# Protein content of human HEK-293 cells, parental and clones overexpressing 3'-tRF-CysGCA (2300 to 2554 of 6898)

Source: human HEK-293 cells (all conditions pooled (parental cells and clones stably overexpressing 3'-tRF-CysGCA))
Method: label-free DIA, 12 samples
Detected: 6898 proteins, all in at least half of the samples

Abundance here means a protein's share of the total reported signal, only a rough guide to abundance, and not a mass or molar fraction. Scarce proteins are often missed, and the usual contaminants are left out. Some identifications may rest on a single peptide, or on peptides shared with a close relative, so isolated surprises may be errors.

rank	gene_name	share (ppm)
2300	CHMP3	70
2301	RAB11FIP1	70
2302	EPCAM	70
2303	TMT1A	70
2304	ABCB7	70
2305	LLGL1	70
2306	DDI2	70
2307	CUL5	70
2308	NCAPH	70
2309	SSR3	70
2310	NCAPG2	70
2311	BCS1L	70
2312	OXCT1/OXCT2	70
2313	REXO4	70
2314	MAP2K4	70
2315	CWC27	70
2316	UBLCP1	70
2317	POLR3A	70
2318	KRR1	70
2319	QKI	70
2320	NUP85	70
2321	GADD45GIP1	69
2322	ITGA2	69
2323	CRELD2	69
2324	CTSA	69
2325	PLOD1	69
2326	PALS2	69
2327	CPT1A	69
2328	TRIM56	69
2329	DERL2	69
2330	EXOSC7	69
2331	UNG	69
2332	SLBP	69
2333	MRPS26	69
2334	ARMCX3	69
2335	YTHDC2	69
2336	TAF2	69
2337	SDHC	69
2338	SPCS1	69
2339	CNPY3	69
2340	TST	69
2341	RING1	69
2342	TAP2	69
2343	PML	69
2344	LANCL2	69
2345	CD276	69
2346	ACSL4	69
2347	AK6	69
2348	UBR7	69
2349	UTP6	69
2350	DUT	68
2351	UFC1	68
2352	SUMF2	68
2353	HINT2	68
2354	DBT	68
2355	NDUFS5	68
2356	CDKAL1	68
2357	NACC1	68
2358	PPOX	68
2359	DUS3L	68
2360	AFG2A	68
2361	ZNF609	68
2362	SLC2A1	68
2363	COMMD4	68
2364	PPP6R3	68
2365	ACO1	68
2366	MRPL13	68
2367	NDUFA7	68
2368	MRPS9	68
2369	CKAP2	68
2370	MRPL55	68
2371	SMAD2/SMAD3	68
2372	RFC1	68
2373	RADX	68
2374	MTHFS	68
2375	CD109	68
2376	SAAL1	67
2377	PAXX	67
2378	EIF1B/EIF1	67
2379	RPUSD2	67
2380	TBCE	67
2381	TDP1	67
2382	GMFB	67
2383	MRPS6	67
2384	RAB4A	67
2385	SNTB2	67
2386	UBE2S	67
2387	TACC1	67
2388	SEPHS1	67
2389	PEX19	67
2390	CNNM3	67
2391	DDRGK1	67
2392	ARMC1	67
2393	WDR13	67
2394	JAGN1	67
2395	TTC27	67
2396	PPP2CB	67
2397	BZW2	67
2398	MRPL10	67
2399	TIPRL	67
2400	AKAP8L	67
2401	RAB33B	67
2402	MRPS34	67
2403	KNTC1	67
2404	CUL1	67
2405	TARS2	67
2406	MRPS16	67
2407	SCYL1	67
2408	ASPH	67
2409	GLA	66
2410	ZC3H4	66
2411	CIT	66
2412	GNL1	66
2413	OXA1L	66
2414	ATG3	66
2415	PRKCD	66
2416	TOM1L2	66
2417	CEBPZ	66
2418	LAS1L	66
2419	PC	66
2420	MTX2	66
2421	SFXN3	66
2422	ARL3	66
2423	GSTZ1	66
2424	PTGES2	66
2425	TOM1	66
2426	RUNX1	66
2427	CBX5	66
2428	IDI1	66
2429	YLPM1	66
2430	PNKD	66
2431	PRPSAP2	66
2432	PPM1B/PPM1A	66
2433	PIP4P1	66
2434	RNF126	66
2435	SCARB1	66
2436	DPP9	66
2437	FUCA2	66
2438	LYPLA1	66
2439	CMTM4	66
2440	MRPS27	66
2441	AKAP17A	66
2442	RELA	66
2443	TACO1	66
2444	ARHGAP1	65
2445	MMTAG2	65
2446	ERI3	65
2447	PPP3CA	65
2448	CFDP1	65
2449	FAM91A1	65
2450	PITPNA	65
2451	STXBP3	65
2452	OVCA2	65
2453	MMS19	65
2454	ACAA1	65
2455	TRIOBP	65
2456	GPN3	65
2457	ANXA3	65
2458	VPS25	65
2459	INTS15	65
2460	RPS21	65
2461	RCL1	65
2462	EML2	65
2463	SAMHD1	65
2464	PUS1	65
2465	QTRT2	65
2466	MRPS30	65
2467	PPP1R21	65
2468	UBE2O	65
2469	YKT6	65
2470	GFUS	65
2471	PLCG1	65
2472	ATPAF1	65
2473	MAP4K4	65
2474	MAPK11/MAPK13/MAPK9/…	64
2475	POLB	64
2476	TIMM17B	64
2477	MTARC1/MTARC2	64
2478	METAP1	64
2479	COX7B	64
2480	SLC27A4	64
2481	HCCS	64
2482	GEMIN4	64
2483	SPTLC1	64
2484	UBR5	64
2485	ATAD2	64
2486	RNMT	64
2487	EXOSC6	64
2488	PPIL4	64
2489	FDX1	64
2490	FIS1	64
2491	CLTB	64
2492	GEMIN5	64
2493	GCLC	64
2494	ORC3	64
2495	YTHDF3	64
2496	SEC24D/SEC24C	64
2497	WDR4	64
2498	ETHE1	64
2499	ABCB1	64
2500	CLIP1	64
2501	BRD2	64
2502	PUS7	64
2503	CLPTM1	64
2504	GDAP1	63
2505	NT5C3B	63
2506	WDR81	63
2507	MAGED2/MAGED1	63
2508	DCUN1D2/DCUN1D1	63
2509	RHEB	63
2510	NVL	63
2511	GMPR2	63
2512	PPP3CB/PPP3CA	63
2513	LYPLA2	63
2514	ATF7	63
2515	CTNND1	63
2516	TMEM65	63
2517	BABAM1	63
2518	TRIM24	63
2519	RTF1	63
2520	OGA	63
2521	CAMK2D	63
2522	VPS51	63
2523	COPS7A	63
2524	RBM22	63
2525	MRPS31	63
2526	SLC12A2	63
2527	DAXX	63
2528	QNG1	63
2529	CIAPIN1	63
2530	LSM8	63
2531	NES	63
2532	DCUN1D5	63
2533	EMC7	63
2534	CAT	63
2535	KPNA1	62
2536	MICOS10	62
2537	CNOT3	62
2538	CREBBP/EP300	62
2539	CPSF7	62
2540	XRCC1	62
2541	EIF2B4	62
2542	HLCS	62
2543	RETSAT	62
2544	HSPA13	62
2545	UNK	62
2546	EMC4	62
2547	PROCR	62
2548	SEC16A	62
2549	SCCPDH	62
2550	CSRP2	62
2551	MAPK9	62
2552	LNPK	62
2553	TXNL4A	62
2554	CERS2	62